== Rpl10al1 (Ribosomal protein) in Rattus norvegicus [A0A8I6A8X9] ==

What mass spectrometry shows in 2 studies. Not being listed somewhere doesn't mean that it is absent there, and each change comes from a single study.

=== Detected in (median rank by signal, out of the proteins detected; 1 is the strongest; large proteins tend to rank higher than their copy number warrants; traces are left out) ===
* lung [#690 of 5100 (1 study)]
* skeletal muscle [#660 of 3400 (1 study)]
* bone marrow mesenchymal stromal cells [#1200 of 7300 (1 study)]